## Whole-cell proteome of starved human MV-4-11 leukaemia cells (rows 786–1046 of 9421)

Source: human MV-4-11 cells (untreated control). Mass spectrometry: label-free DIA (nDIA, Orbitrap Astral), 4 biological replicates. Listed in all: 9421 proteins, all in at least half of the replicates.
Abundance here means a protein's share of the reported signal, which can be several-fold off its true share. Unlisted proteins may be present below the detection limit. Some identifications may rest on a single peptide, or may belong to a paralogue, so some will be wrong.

| Rank | Gene | Description | Amount (%) |
| --- | --- | --- | --- |
| 786 | STT3A | Dolichyl-diphosphooligosaccharide--protein glycosyltransferase subunit STT3A | 0.025 |
| 787 | ATP5PF | ATP synthase peripheral stalk subunit F6, mitochondrial | 0.025 |
| 788 | RAB14 | Ras-related protein Rab-14 | 0.025 |
| 789 | SSBP1 | Single-stranded DNA-binding protein, mitochondrial | 0.025 |
| 790 | NOP58 | Nucleolar protein 58 | 0.025 |
| 791 | UBA2 | SUMO-activating enzyme subunit 2 | 0.025 |
| 792 | SRRM2 | Serine/arginine repetitive matrix protein 2 | 0.025 |
| 793 | TOP2A | DNA topoisomerase 2-alpha | 0.025 |
| 794 | DLD | Dihydrolipoyl dehydrogenase, mitochondrial | 0.025 |
| 795 | MARS1 | Methionine--tRNA ligase, cytoplasmic | 0.025 |
| 796 | PSMD7 | 26S proteasome non-ATPase regulatory subunit 7 | 0.025 |
| 797 | CLNS1A | Methylosome subunit pICln | 0.025 |
| 798 | TSN | Translin | 0.025 |
| 799 | U2SURP | U2 snRNP-associated SURP motif-containing protein | 0.025 |
| 800 | PDCD5 | Programmed cell death protein 5 | 0.025 |
| 801 | GRPEL1 | GrpE protein homolog 1, mitochondrial | 0.025 |
| 802 | SEPTIN2 | Septin-2 | 0.025 |
| 803 | ACTL6A | Actin-like protein 6A | 0.025 |
| 804 | MYBBP1A | Myb-binding protein 1A | 0.025 |
| 805 | GRHPR | Glyoxylate reductase/hydroxypyruvate reductase | 0.025 |
| 806 | PGRMC2 | Membrane-associated progesterone receptor component 2 | 0.025 |
| 807 | SET | Protein SET | 0.025 |
| 808 | SRSF6 | Serine/arginine-rich splicing factor 6 | 0.025 |
| 809 | PRMT5 | Protein arginine N-methyltransferase 5 | 0.025 |
| 810 | BLMH | Bleomycin hydrolase | 0.025 |
| 811 | PI4KA | Phosphatidylinositol 4-kinase alpha | 0.024 |
| 812 | ARCN1 | Coatomer subunit delta | 0.024 |
| 813 | CTPS1 | CTP synthase 1 | 0.024 |
| 814 | NOLC1 | Nucleolar and coiled-body phosphoprotein 1 | 0.024 |
| 815 | DSTN | Destrin | 0.024 |
| 816 | DDB1 | DNA damage-binding protein 1 | 0.024 |
| 817 | DBNL | Drebrin-like protein | 0.024 |
| 818 | ITPA | Inosine triphosphate pyrophosphatase | 0.024 |
| 819 | FBLL1 | RNA 2'-O-methyltransferase FBLL1 | 0.024 |
| 820 | GSTK1 | Glutathione S-transferase kappa 1 | 0.024 |
| 821 | NOP56 | Nucleolar protein 56 | 0.024 |
| 822 | PTBP2 | Polypyrimidine tract-binding protein 2 | 0.024 |
| 823 | HLA-A | HLA class I histocompatibility antigen, A alpha chain | 0.024 |
| 824 | U2AF1 | Splicing factor U2AF 35 kDa subunit | 0.024 |
| 825 | ANXA1 | Annexin A1 | 0.024 |
| 826 | DAZAP1 | DAZ-associated protein 1 | 0.024 |
| 827 | ACTN2 | Alpha-actinin-2 | 0.024 |
| 828 | CORO1C | Coronin-1C | 0.024 |
| 829 | RBM14 | RNA-binding protein 14 | 0.024 |
| 830 | PSMB7 | Proteasome subunit beta type-7 | 0.024 |
| 831 | SEC11A | Signal peptidase complex catalytic subunit SEC11A | 0.024 |
| 832 | SEC61A1 | Protein transport protein Sec61 subunit alpha isoform 1 | 0.024 |
| 833 | FARSB | Phenylalanine--tRNA ligase beta subunit | 0.024 |
| 834 | GATD3 | Glutamine amidotransferase-like class 1 domain-containing protein 3, mitochondrial | 0.024 |
| 835 | PSMC4 | 26S proteasome regulatory subunit 6B | 0.024 |
| 836 | CALU | Calumenin | 0.024 |
| 837 | TRA2B | Transformer-2 protein homolog beta | 0.024 |
| 838 | TARS3 | Threonine--tRNA ligase 2, cytoplasmic | 0.024 |
| 839 | WDR43 | WD repeat-containing protein 43 | 0.024 |
| 840 | LUC7L2 | Putative RNA-binding protein Luc7-like 2 | 0.023 |
| 841 | PIN1 | Peptidyl-prolyl cis-trans isomerase NIMA-interacting 1 | 0.023 |
| 842 | OSTF1 | Osteoclast-stimulating factor 1 | 0.023 |
| 843 | NCBP1 | Nuclear cap-binding protein subunit 1 | 0.023 |
| 844 | NSF | Vesicle-fusing ATPase | 0.023 |
| 845 | BCLAF1 | Bcl-2-associated transcription factor 1 | 0.023 |
| 846 | MSTN | Growth/differentiation factor 8 | 0.023 |
| 847 | RBM39 | RNA-binding protein 39 | 0.023 |
| 848 | DBN1 | Drebrin | 0.023 |
| 849 | EIF1 | Eukaryotic translation initiation factor 1 | 0.023 |
| 850 | SSR1 | Translocon-associated protein subunit alpha | 0.023 |
| 851 | BOLA2 | BolA-like protein 2 | 0.023 |
| 852 | PSMD3 | 26S proteasome non-ATPase regulatory subunit 3 | 0.023 |
| 853 | SEC61B | Protein transport protein Sec61 subunit beta | 0.023 |
| 854 | TIMM44 | Mitochondrial import inner membrane translocase subunit TIM44 | 0.023 |
| 855 | CCDC168 | Leucine-rich repeat transmembrane protein CCDC168 | 0.023 |
| 856 | COPG2 | Coatomer subunit gamma-2 | 0.023 |
| 857 | PSMA8 | Proteasome subunit alpha-type 8 | 0.023 |
| 858 | RPL36A | Large ribosomal subunit protein eL42 | 0.023 |
| 859 | ARL8B | ADP-ribosylation factor-like protein 8B | 0.023 |
| 860 | TBCA | Tubulin-specific chaperone A | 0.023 |
| 861 | TUBA3C/TUBA3D | Tubulin alpha-3C chain | 0.023 |
| 862 | ADRM1 | Proteasomal ubiquitin receptor ADRM1 | 0.023 |
| 863 | ITGB4 | Integrin beta-4 | 0.023 |
| 864 | VASP | Vasodilator-stimulated phosphoprotein | 0.023 |
| 865 | RBM3 | RNA-binding protein 3 | 0.023 |
| 866 | ACOT13 | Acyl-coenzyme A thioesterase 13 | 0.023 |
| 867 | PDHA1 | Pyruvate dehydrogenase E1 component subunit alpha, somatic form, mitochondrial | 0.023 |
| 868 | SLC25A1 | Tricarboxylate transport protein, mitochondrial | 0.023 |
| 869 | SCAMP3 | Secretory carrier-associated membrane protein 3 | 0.023 |
| 870 | ELANE | Neutrophil elastase | 0.023 |
| 871 | CD44 | CD44 antigen | 0.023 |
| 872 | SQOR | Sulfide:quinone oxidoreductase, mitochondrial | 0.023 |
| 873 | XPNPEP1 | Xaa-Pro aminopeptidase 1 | 0.023 |
| 874 | TTC1 | Tetratricopeptide repeat protein 1 | 0.023 |
| 875 | AP2B1 | AP-2 complex subunit beta | 0.023 |
| 876 | PRPS2 | Ribose-phosphate pyrophosphokinase 2 | 0.023 |
| 877 | TMED10 | Transmembrane emp24 domain-containing protein 10 | 0.023 |
| 878 | SLIRP | SRA stem-loop-interacting RNA-binding protein, mitochondrial | 0.023 |
| 879 | TXNDC12 | Thioredoxin domain-containing protein 12 | 0.023 |
| 880 | CHD4 | Chromodomain-helicase-DNA-binding protein 4 | 0.023 |
| 881 | EDF1 | Endothelial differentiation-related factor 1 | 0.023 |
| 882 | AKR1B1 | Aldo-keto reductase family 1 member B1 | 0.022 |
| 883 | ARL1 | ADP-ribosylation factor-like protein 1 | 0.022 |
| 884 | PLD3 | 5'-3' exonuclease PLD3 | 0.022 |
| 885 | ATP6V1A | V-type proton ATPase catalytic subunit A | 0.022 |
| 886 | CNPY2 | Protein canopy homolog 2 | 0.022 |
| 887 | TCEA1 | Transcription elongation factor A protein 1 | 0.022 |
| 888 | ERLIN2 | Erlin-2 | 0.022 |
| 889 | BAX | Apoptosis regulator BAX | 0.022 |
| 890 | TRIM25 | E3 ubiquitin/ISG15 ligase TRIM25 | 0.022 |
| 891 | SERPINB6 | Serpin B6 | 0.022 |
| 892 | DEK | Protein DEK | 0.022 |
| 893 | CARHSP1 | Calcium-regulated heat-stable protein 1 | 0.022 |
| 894 | H3-7 | Histone H3-7 | 0.022 |
| 895 | ABCE1 | ATP-binding cassette sub-family E member 1 | 0.022 |
| 896 | CLIC4 | Chloride intracellular channel protein 4 | 0.022 |
| 897 | NIT2 | Omega-amidase NIT2 | 0.022 |
| 898 | PSMC2 | 26S proteasome regulatory subunit 7 | 0.022 |
| 899 | SFXN1 | Sideroflexin-1 | 0.022 |
| 900 | UQCRFS1P1 | Putative cytochrome b-c1 complex subunit Rieske-like protein 1 | 0.022 |
| 901 | ATP2A2 | Sarcoplasmic/endoplasmic reticulum calcium ATPase 2 | 0.022 |
| 902 | P3H2 | Prolyl 3-hydroxylase 2 | 0.022 |
| 903 | SLC1A5 | Neutral amino acid transporter B(0) | 0.022 |
| 904 | ATP5F1D | ATP synthase F(1) complex subunit delta, mitochondrial | 0.022 |
| 905 | RAB18 | Ras-related protein Rab-18 | 0.022 |
| 906 | CAPN2 | Calpain-2 catalytic subunit | 0.022 |
| 907 | HCLS1 | Hematopoietic lineage cell-specific protein | 0.022 |
| 908 | ABCF1 | ATP-binding cassette sub-family F member 1 | 0.022 |
| 909 | ALDH2 | Aldehyde dehydrogenase, mitochondrial | 0.022 |
| 910 | IMMT | MICOS complex subunit MIC60 | 0.022 |
| 911 | DNAJC8 | DnaJ homolog subfamily C member 8 | 0.022 |
| 912 | AKR7A2 | Aflatoxin B1 aldehyde reductase member 2 | 0.022 |
| 913 | LAMTOR1 | Ragulator complex protein LAMTOR1 | 0.022 |
| 914 | SERPINB1 | Leukocyte elastase inhibitor | 0.022 |
| 915 | NOP2 | 28S rRNA (cytosine(4447)-C(5))-methyltransferase | 0.022 |
| 916 | PSMB4 | Proteasome subunit beta type-4 | 0.022 |
| 917 | SURF4 | Surfeit locus protein 4 | 0.022 |
| 918 | NAT10 | RNA cytidine acetyltransferase | 0.022 |
| 919 | RRM2 | Ribonucleoside-diphosphate reductase subunit M2 | 0.022 |
| 920 | RANGAP1 | Ran GTPase-activating protein 1 | 0.022 |
| 921 | RPS29 | Small ribosomal subunit protein uS14 | 0.022 |
| 922 | ALDH9A1 | 4-trimethylaminobutyraldehyde dehydrogenase | 0.021 |
| 923 | SMARCC1 | SWI/SNF complex subunit SMARCC1 | 0.021 |
| 924 | DYNLL2 | Dynein light chain 2, cytoplasmic | 0.021 |
| 925 | APEH | Acylamino-acid-releasing enzyme | 0.021 |
| 926 | PRPF6 | Pre-mRNA-processing factor 6 | 0.021 |
| 927 | RHOC | Rho-related GTP-binding protein RhoC | 0.021 |
| 928 | PSMB5 | Proteasome subunit beta type-5 | 0.021 |
| 929 | NPM3 | Nucleoplasmin-3 | 0.021 |
| 930 | GPX4 | Phospholipid hydroperoxide glutathione peroxidase GPX4 | 0.021 |
| 931 | SEPTIN11 | Septin-11 | 0.021 |
| 932 | MCTS1 | Malignant T-cell-amplified sequence 1 | 0.021 |
| 933 | XRN2 | 5'-3' exoribonuclease 2 | 0.021 |
| 934 | DNM1L | Dynamin-1-like protein | 0.021 |
| 935 | PAFAH1B2 | Platelet-activating factor acetylhydrolase IB subunit alpha2 | 0.021 |
| 936 | DIAPH1 | Protein diaphanous homolog 1 | 0.021 |
| 937 | UBQLN2 | Ubiquilin-2 | 0.021 |
| 938 | MYADM | Myeloid-associated differentiation marker | 0.021 |
| 939 | SRP9 | Signal recognition particle 9 kDa protein | 0.021 |
| 940 | COPB1 | Coatomer subunit beta | 0.021 |
| 941 | ACTL6B | Actin-like protein 6B | 0.021 |
| 942 | STOML2 | Stomatin-like protein 2, mitochondrial | 0.021 |
| 943 | DLST | Dihydrolipoyllysine-residue succinyltransferase component of 2-oxoglutarate dehydrogenase complex, mitochondrial | 0.021 |
| 944 | SNRNP200 | U5 small nuclear ribonucleoprotein 200 kDa helicase | 0.021 |
| 945 | SAR1A | Small COPII coat GTPase SAR1A | 0.021 |
| 946 | ETHE1 | Persulfide dioxygenase ETHE1, mitochondrial | 0.021 |
| 947 | OXSR1 | Serine/threonine-protein kinase OSR1 | 0.021 |
| 948 | NDUFAB1 | Acyl carrier protein, mitochondrial | 0.021 |
| 949 | MAPK1 | Mitogen-activated protein kinase 1 | 0.021 |
| 950 | TNPO2 | Transportin-2 | 0.021 |
| 951 | MKI67 | Proliferation marker protein Ki-67 | 0.021 |
| 952 | PSMD5 | 26S proteasome non-ATPase regulatory subunit 5 | 0.021 |
| 953 | GNG5 | Guanine nucleotide-binding protein G(I)/G(S)/G(O) subunit gamma-5 | 0.021 |
| 954 | KPNA2 | Importin subunit alpha-1 | 0.021 |
| 955 | TMEM43 | Transmembrane protein 43 | 0.021 |
| 956 | ATP5ME | ATP synthase F(0) complex subunit e, mitochondrial | 0.021 |
| 957 | CAPNS1 | Calpain small subunit 1 | 0.021 |
| 958 | JPT2 | Jupiter microtubule associated homolog 2 | 0.02 |
| 959 | NUP107 | Nuclear pore complex protein Nup107 | 0.02 |
| 960 | MTDH | Protein LYRIC | 0.02 |
| 961 | TPP2 | Tripeptidyl-peptidase 2 | 0.02 |
| 962 | CHCHD2 | Coiled-coil-helix-coiled-coil-helix domain-containing protein 2 | 0.02 |
| 963 | IGF2BP2 | Insulin-like growth factor 2 mRNA-binding protein 2 | 0.02 |
| 964 | TUBA1C | Tubulin alpha-1C chain | 0.02 |
| 965 | LONP1 | Lon protease homolog, mitochondrial | 0.02 |
| 966 | TWF2 | Twinfilin-2 | 0.02 |
| 967 | SUGT1 | Protein SGT1 homolog | 0.02 |
| 968 | PSMA2 | Proteasome subunit alpha type-2 | 0.02 |
| 969 | RAB35 | Ras-related protein Rab-35 | 0.02 |
| 970 | TMEM33 | Transmembrane protein 33 | 0.02 |
| 971 | BCAP31 | B-cell receptor-associated protein 31 | 0.02 |
| 972 | PPIH | Peptidyl-prolyl cis-trans isomerase H | 0.02 |
| 973 | CAB39 | Calcium-binding protein 39 | 0.02 |
| 974 | AP2M1 | AP-2 complex subunit mu | 0.02 |
| 975 | SF3A1 | Splicing factor 3A subunit 1 | 0.02 |
| 976 | ESYT2 | Extended synaptotagmin-2 | 0.02 |
| 977 | GAR1 | H/ACA ribonucleoprotein complex subunit 1 | 0.02 |
| 978 | RMDN1 | Regulator of microtubule dynamics protein 1 | 0.02 |
| 979 | RTRAF | RNA transcription, translation and transport factor protein | 0.02 |
| 980 | DNAJB1 | DnaJ homolog subfamily B member 1 | 0.02 |
| 981 | KIF5B | Kinesin-1 heavy chain | 0.02 |
| 982 | SF1 | Splicing factor 1 | 0.02 |
| 983 | RCC1 | Regulator of chromosome condensation | 0.02 |
| 984 | DNAJA1 | DnaJ homolog subfamily A member 1 | 0.02 |
| 985 | AP3B1 | AP-3 complex subunit beta-1 | 0.02 |
| 986 | ECHDC1 | Ethylmalonyl-CoA decarboxylase | 0.02 |
| 987 | TPP1 | Tripeptidyl-peptidase 1 | 0.02 |
| 988 | EIF2S2 | Eukaryotic translation initiation factor 2 subunit 2 | 0.02 |
| 989 | HEXB | Beta-hexosaminidase subunit beta | 0.02 |
| 990 | MAN2B1 | Lysosomal alpha-mannosidase | 0.02 |
| 991 | SRSF10 | Serine/arginine-rich splicing factor 10 | 0.02 |
| 992 | NMT1 | Glycylpeptide N-tetradecanoyltransferase 1 | 0.02 |
| 993 | TIMM50 | Mitochondrial import inner membrane translocase subunit TIM50 | 0.02 |
| 994 | NEK9 | Serine/threonine-protein kinase Nek9 | 0.02 |
| 995 | BUD31 | Protein BUD31 homolog | 0.02 |
| 996 | EEF1A2 | Elongation factor 1-alpha 2 | 0.02 |
| 997 | AIP | AH receptor-interacting protein | 0.02 |
| 998 | ACTR1A | Alpha-centractin | 0.02 |
| 999 | IRF8 | Interferon regulatory factor 8 | 0.02 |
| 1000 | DYNLRB1 | Dynein light chain roadblock-type 1 | 0.02 |
| 1001 | NUP62 | Nuclear pore glycoprotein p62 | 0.02 |
| 1002 | DHCR24 | Delta(24)-sterol reductase | 0.02 |
| 1003 | UQCRFS1 | Cytochrome b-c1 complex subunit Rieske, mitochondrial | 0.019 |
| 1004 | DPM1 | Dolichol-phosphate mannosyltransferase subunit 1 | 0.019 |
| 1005 | THRAP3 | Thyroid hormone receptor-associated protein 3 | 0.019 |
| 1006 | ACADM | Medium-chain specific acyl-CoA dehydrogenase, mitochondrial | 0.019 |
| 1007 | CPOX | Oxygen-dependent coproporphyrinogen-III oxidase, mitochondrial | 0.019 |
| 1008 | CHMP4B | Charged multivesicular body protein 4b | 0.019 |
| 1009 | PPM1G | Protein phosphatase 1G | 0.019 |
| 1010 | GRB2 | Growth factor receptor-bound protein 2 | 0.019 |
| 1011 | RPL36AL | Ribosomal protein eL42-like | 0.019 |
| 1012 | GNB1 | Guanine nucleotide-binding protein G(I)/G(S)/G(T) subunit beta-1 | 0.019 |
| 1013 | SH3KBP1 | SH3 domain-containing kinase-binding protein 1 | 0.019 |
| 1014 | CHCHD3 | MICOS complex subunit MIC19 | 0.019 |
| 1015 | SYPL1 | Synaptophysin-like protein 1 | 0.019 |
| 1016 | TST | Thiosulfate sulfurtransferase | 0.019 |
| 1017 | NDUFS3 | NADH dehydrogenase [ubiquinone] iron-sulfur protein 3, mitochondrial | 0.019 |
| 1018 | TIAL1 | Nucleolysin TIAR | 0.019 |
| 1019 | SERPINH1 | Serpin H1 | 0.019 |
| 1020 | NDUFA13 | NADH dehydrogenase [ubiquinone] 1 alpha subcomplex subunit 13 | 0.019 |
| 1021 | GSN | Gelsolin | 0.019 |
| 1022 | UPF1 | Regulator of nonsense transcripts 1 | 0.019 |
| 1023 | HCFC1 | Host cell factor 1 | 0.019 |
| 1024 | TTLL12 | Tubulin--tyrosine ligase-like protein 12 | 0.019 |
| 1025 | HINT1 | Adenosine 5'-monophosphoramidase HINT1 | 0.019 |
| 1026 | COPS4 | COP9 signalosome complex subunit 4 | 0.019 |
| 1027 | NDUFA12 | NADH dehydrogenase [ubiquinone] 1 alpha subcomplex subunit 12 | 0.019 |
| 1028 | RNPS1 | RNA-binding protein with serine-rich domain 1 | 0.019 |
| 1029 | TXNRD1 | Thioredoxin reductase 1, cytoplasmic | 0.019 |
| 1030 | NAPRT | Nicotinate phosphoribosyltransferase | 0.019 |
| 1031 | FIS1 | Mitochondrial fission 1 protein | 0.019 |
| 1032 | CBR3 | Carbonyl reductase [NADPH] 3 | 0.019 |
| 1033 | ZNF207 | BUB3-interacting and GLEBS motif-containing protein ZNF207 | 0.019 |
| 1034 | DPP3 | Dipeptidyl peptidase 3 | 0.019 |
| 1035 | TRIR | Telomerase RNA component interacting RNase | 0.019 |
| 1036 | RRM1 | Ribonucleoside-diphosphate reductase large subunit | 0.019 |
| 1037 | DCXR | L-xylulose reductase | 0.019 |
| 1038 | PSMD6 | 26S proteasome non-ATPase regulatory subunit 6 | 0.019 |
| 1039 | PNN | Pinin | 0.019 |
| 1040 | CTNNA2 | Catenin alpha-2 | 0.019 |
| 1041 | USO1 | General vesicular transport factor p115 | 0.019 |
| 1042 | TPR | Nucleoprotein TPR | 0.019 |
| 1043 | HIBADH | 3-hydroxyisobutyrate dehydrogenase, mitochondrial | 0.019 |
| 1044 | PHYHIP | Phytanoyl-CoA hydroxylase-interacting protein | 0.018 |
| 1045 | BCL2L13 | Bcl-2-like protein 13 | 0.018 |
| 1046 | STX7 | Syntaxin-7 | 0.018 |